**Tomm40 (Mitochondrial import receptor subunit TOM40 homolog), Mus musculus (entries 1 to 206 of 412)**

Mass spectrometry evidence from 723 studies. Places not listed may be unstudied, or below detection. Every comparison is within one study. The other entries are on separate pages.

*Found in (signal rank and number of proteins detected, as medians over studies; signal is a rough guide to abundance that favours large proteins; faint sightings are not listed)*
- J774A.1 cells (Mus musculus with Mycobacterium smegmatis) — #75 of 430 (1 study)
- liver-recruited macrophages — #330 of 4600 (1 study)
- pluripotent stem cells — #420 of 7000 (1 study)
- hepatoma cells — #530 of 8600 (1 study)
- hematopoietic progenitor cells — #520 of 6600 (1 study)
- tendon — #310 of 2300 (1 study)
- ML-1 cells — #650 of 7000 (1 study)
- primary neurons — #750 of 9200 (1 study)
- IMG microglial cells — #770 of 7700 (2 studies, 720 to 830)
- adipose tissue — #720 of 6500 (1 study)
- Hepa 1-6 cells — #710 of 6100 (2 studies, 570 to 850)
- cardiac outflow tract — #760 of 6200 (1 study)
- pancreatic cancer organoids — #690 of 5100 (1 study)
- retinal progenitor cells — #670 of 4700 (1 study)
- intestinal epithelial cells — #850 of 7300 (1 study)
- mixed forebrain culture — #580 of 3300 (1 study)
- colon epithelium (Mus musculus with Citrobacter rodentium) — #810 of 6300 (1 study)
- bone marrow-derived dendritic cells (Mus musculus with Murine coronavirus) — #520 of 2600 (1 study)
- N9 microglia — #840 of 6300 (1 study)
- left atrium — #780 of 5300 (2 studies, 340 to 1200)
- gastric epithelial cells — #710 of 4400 (1 study)
- lung adenocarcinoma cells — #800 of 5500 (1 study)
- activated B cells — #950 of 7800 (2 studies, 680 to 1200)
- small intestine — #880 of 6000 (2 studies, 810 to 950)
- KPK cells — #700 of 3700 (1 study)
- brown adipose tissue — #780 of 4500 (10 studies, middle half 600 to 950)
- activated T cells — #560 of 2300 (1 study)
- BV-2 cells — #940 of 6100 (4 studies, 490 to 1200)
- KP-1 cells — #730 of 3600 (1 study)
- right atrium — #910 of 5500 (2 studies, 430 to 1400)
- cancer-associated fibroblasts — #920 of 5500 (1 study)
- embryonic stem cells — #870 of 4900 (26 studies, middle half 740 to 1000)
- lymph node fibroblastic reticular cells — #660 of 2800 (1 study)
- right ventricle — #870 of 4800 (4 studies, 330 to 1000)
- left ventricle — #880 of 4700 (6 studies, 340 to 1400)
- Hoxb8-derived macrophages — #920 of 5100 (2 studies, 520 to 1300)
- dentate gyrus — #880 of 4700 (1 study)
- primary myoblasts — #910 of 5000 (2 studies, 610 to 1200)
- B16-F10 cells — #1100 of 7400 (1 study)
- thymus — #1200 of 7800 (3 studies, 790 to 1300)
- blood progenitor cells — #1200 of 8300 (1 study)
- cortex — #1000 of 5400 (2 studies, 570 to 1400)
- mini-oocytes — #1100 of 6000 (1 study)
- osteoclasts — #800 of 3400 (1 study)
- CD8+ T cells — #1100 of 6500 (14 studies, middle half 970 to 2100)
- γδT17 cells — #1100 of 6100 (1 study)
- blood myeloid cells — #1100 of 6000 (1 study)
- GT1-7 cells — #860 of 3700 (1 study)
- J774A.1 cells — #800 of 3200 (2 studies, 200 to 1400)
- splenic red pulp macrophages — #1100 of 6400 (1 study)
- gonadal white adipocytes — #1300 of 7600 (1 study)
- cultured microglia — #1200 of 7000 (1 study)
- E0771 cells — #1100 of 6000 (1 study)
- cortical neurons (Mus musculus with West Nile virus) — #1000 of 4800 (1 study)
- cortical neurons — #1000 of 4900 (9 studies, middle half 770 to 1400)
- AML12 cells — #940 of 4100 (3 studies, 810 to 1300)
- heart — #890 of 3600 (33 studies, middle half 620 to 1100)
- heart infarct border zone — #800 of 2900 (1 study)
- CD4+ T cells — #1200 of 6600 (8 studies, middle half 1100 to 1900)
- cardiomyocytes — #640 of 1800 (3 studies, 530 to 690)
- intestinal organoids — #1000 of 4600 (3 studies, 860 to 1100)
- CGR8 cells — #1200 of 6000 (1 study)
- MIN6 cells — #1100 of 5600 (2 studies, 1100 to 1200)
- gastruloids — #1100 of 5000 (1 study)
- immortalized macrophages — #1100 of 4900 (1 study)
- LM3 cells — #1200 of 5800 (1 study)
- heart left ventricle — #820 of 2900 (7 studies, 690 to 2200)
- cytotoxic T cells — #1200 of 6600 (5 studies, 990 to 1400)
- feces (microbial community with Mus musculus) — #430 of 750 (1 study)
- embryonic fibroblasts — #1200 of 5500 (23 studies, middle half 930 to 1500)
- fibroblasts — #1300 of 6400 (2 studies, 1200 to 1300)
- spermatogonia — #1200 of 5900 (2 studies, 1100 to 1300)
- lineage-negative bone marrow cells — #1000 of 4000 (1 study)
- granulosa cells — #900 of 3200 (1 study)
- skeletal muscle fibers — #690 of 1800 (1 study)
- peritoneal macrophages — #1300 of 6800 (1 study)
- thoracic aorta — #1500 of 7900 (1 study)
- spinal cord macrophages — #1500 of 8400 (1 study)
- NCU10K cells — #990 of 3600 (1 study)
- spinal cord stem cell cultures — #1200 of 4900 (1 study)
- calvarial osteoblasts — #1200 of 4800 (1 study)
- corpus callosum — #1200 of 5100 (2 studies, 970 to 1400)
- C2C12 cells — #1300 of 6100 (2 studies, 920 to 1700)
- stomach — #1500 of 7700 (3 studies, 1200 to 2400)
- cultured hippocampal neurons — #1100 of 4400 (1 study)
- tibialis anterior muscle — #920 of 3000 (1 study)
- head — #1300 of 5800 (1 study)
- pericytes — #1200 of 5000 (1 study)
- NIH-3T3 cells — #1200 of 4900 (7 studies, 1000 to 2000)
- leukemia stem cells — #1300 of 6100 (2 studies, 810 to 1800)
- RIL-175 cells — #740 of 1900 (1 study)
- bone marrow-derived dendritic cells — #930 of 2900 (2 studies, 560 to 1300)
- T cells — #1400 of 6100 (3 studies, 1300 to 1600)
- blastocyst — #1100 of 4300 (4 studies, 930 to 1200)
- colon epithelial cells — #1200 of 4700 (5 studies, 760 to 1600)
- cortical cultures — #1100 of 4200 (1 study)
- brain endothelial cells — #1200 of 4300 (5 studies, 560 to 1500)
- T-cell blasts — #1100 of 4100 (1 study)
- sperm — #1100 of 4200 (3 studies, 1100 to 1900)
- natural killer cells — #1200 of 4600 (2 studies, 840 to 1500)
- kidney — #1300 of 5100 (25 studies, middle half 1100 to 1700)
- cortical cultures (Mus musculus with Human alphaherpesvirus 1) — #1100 of 4100 (1 study)
- EpH4 cells — #760 of 1800 (1 study)
- B16 cells — #1300 of 5600 (1 study)
- small intestine epithelium — #1200 of 4200 (2 studies, 830 to 1500)
- spermatocytes — #1500 of 7000 (1 study)
- Purkinje cells — #930 of 2600 (1 study)
- hepatocytes — #1300 of 4900 (4 studies, 590 to 1500)
- ovary — #1500 of 6900 (2 studies, 1300 to 1700)
- cortico-hippocampal neurons — #1100 of 3800 (1 study)
- neural retina — #1400 of 6200 (2 studies, 1100 to 1800)
- pancreatic epithelial cells — #1300 of 5400 (1 study)
- striatum — #1400 of 5700 (7 studies, 1200 to 4200)
- tenocytes — #1400 of 6200 (1 study)
- LLC cells — #1400 of 5500 (1 study)
- lymph node T cells — #1600 of 7000 (1 study)
- somites — #1600 of 7500 (1 study)
- spleen B cells — #1400 of 5900 (2 studies, 1400 to 1500)
- pulmonary artery smooth muscle cells — #880 of 2200 (1 study)
- paw skin — #1600 of 6900 (2 studies, 1500 to 1600)
- inhibitory forebrain neurons — #1200 of 3800 (1 study)
- anterior presomitic mesoderm — #1600 of 7500 (1 study)
- bEnd.3 cells — #1400 of 5300 (2 studies, 1200 to 1600)
- brainstem — #1300 of 5000 (2 studies, 880 to 1800)
- jejunum — #1400 of 5400 (3 studies, 640 to 1500)
- cecal submucosal edema — #880 of 2100 (1 study)
- colon — #1100 of 3400 (9 studies, middle half 1100 to 1200)
- RAW264.7 cells — #1400 of 5100 (4 studies, 1100 to 2200)
- posterior presomitic mesoderm — #1700 of 7400 (1 study)
- small cell lung cancer cells — #1500 of 5700 (1 study)
- Y1 cells — #1200 of 3400 (1 study)
- brain — #1500 of 5800 (33 studies, middle half 1300 to 2000)
- neural stem cells — #1200 of 3600 (4 studies, 960 to 1600)
- NSC-34 cells — #1600 of 6300 (1 study)
- gonadal adipose tissue — #1600 of 6400 (1 study)
- Hoxb8-derived neutrophils — #1200 of 3900 (1 study)
- pre-B cells — #1100 of 3000 (2 studies, 800 to 1400)
- round spermatids — #1600 of 6100 (2 studies, 1100 to 2000)
- bone marrow pro/pre-B cells — #1300 of 4200 (1 study)
- glomeruli — #2000 of 9700 (1 study)
- Th2 cells — #1700 of 7200 (2 studies, 1300 to 2200)
- embryo — #1500 of 5400 (2 studies, 990 to 2000)
- bone marrow inflammatory monocytes — #1700 of 6700 (1 study)
- full-grown oocytes — #1300 of 3800 (2 studies, 960 to 1600)
- dorsal root ganglion — #1800 of 7900 (3 studies, 1400 to 2100)
- BMA3.1A7 cells — #1500 of 5500 (1 study)
- cortical astrocytes — #1700 of 6500 (1 study)
- preosteoclasts — #1500 of 5600 (1 study)
- prostate — #1200 of 3100 (2 studies, 1100 to 1200)
- pancreatic cancer cells — #1800 of 7100 (1 study)
- retina — #1400 of 4500 (11 studies, middle half 1300 to 1600)
- colon enterocytes — #810 of 1500 (1 study)
- podocytes — #1500 of 5500 (2 studies, 1500 to 1600)
- glomerulus — #1400 of 4200 (3 studies, 880 to 3700)
- cortical thymic epithelial cells — #1100 of 2900 (1 study)
- embryo head — #1800 of 7400 (1 study)
- muscle stem cells — #1600 of 5900 (2 studies, 1200 to 2100)
- astrocytes — #1800 of 6800 (2 studies, 1300 to 2200)
- thalamus — #2000 of 8800 (1 study)
- proximal colon — #1700 of 5900 (1 study)
- Neuro-2a cells — #1800 of 6900 (3 studies, 720 to 1800)
- colon absorptive progenitor cells — #870 of 1600 (1 study)
- hepatocellular carcinoma tumor — #720 of 1100 (1 study)
- microglia — #1600 of 5600 (8 studies, middle half 1300 to 1900)
- spleen — #1700 of 6300 (12 studies, middle half 1300 to 1900)
- subcutaneous adipose tissue — #2000 of 8700 (1 study)
- immortalized bone marrow-derived macrophages — #1600 of 5700 (2 studies, 1600 to 1700)
- bone marrow-derived macrophages — #1600 of 5100 (11 studies, middle half 1200 to 2100)
- hippocampal neurons — #1900 of 7300 (2 studies, 1800 to 2000)
- cerebral cortex — #1500 of 4500 (15 studies, middle half 1300 to 1700)
- CT26 cells — #1000 of 2100 (1 study)
- colon crypt stem cells — #880 of 1600 (1 study)
- tail tendon — #1100 of 2300 (1 study)
- embryonic cerebral cortex — #1700 of 6200 (2 studies, 1500 to 1900)
- Hoxb8-FL cells — #1100 of 2600 (1 study)
- soleus muscle — #1500 of 4800 (5 studies, 1300 to 2000)
- distal colon — #1700 of 6000 (1 study)
- MutuDC cells — #1800 of 6400 (1 study)
- diaphragm — #1700 of 6100 (1 study)
- large intestine — #1900 of 7300 (1 study)
- cerebellum — #1300 of 3500 (10 studies, middle half 1200 to 1500)
- ileum — #1800 of 6100 (1 study)
- ventral tegmental area — #1300 of 3200 (1 study)
- intestine — #2000 of 7600 (3 studies, 1700 to 3700)
- bone marrow monocytes — #1400 of 4100 (1 study)
- cecum — #1500 of 4200 (1 study)
- pancreas — #2000 of 7400 (2 studies, 1700 to 2200)
- reticulocytes — #1000 of 2000 (1 study)
- hypothalamus — #1800 of 6000 (7 studies, 780 to 2200)
- 3T3-L1 adipocytes — #1300 of 3000 (1 study)
- hippocampus — #1500 of 4400 (38 studies, middle half 1200 to 1900)
- muscle satellite cells — #1200 of 2700 (1 study)
- naive CD8+ T cells — #1600 of 4700 (2 studies)
- Th17 cells — #1600 of 4600 (2 studies, 610 to 2500)
- testis — #1700 of 5500 (8 studies, middle half 1300 to 2200)
- visceral adipose tissue — #2200 of 8700 (1 study)
- pancreatic islets — #1800 of 5900 (5 studies, 1300 to 2900)
- marginal zone B cells — #1600 of 4900 (1 study)
- splenic marginal zone B cells — #1700 of 4900 (1 study)
- prefrontal cortex — #1800 of 5600 (4 studies, 1300 to 2700)
- forebrain excitatory neurons — #1600 of 4700 (1 study)
- bone marrow — #1600 of 4400 (4 studies, 1100 to 1700)
- kidney tubules — #1900 of 6100 (2 studies, 1500 to 2200)
- macrophages — #1800 of 5500 (2 studies)
- spinal cord neural stem cells — #1800 of 5400 (1 study)
- neuroblastoma tumor — #2200 of 8200 (2 studies, 900 to 3400)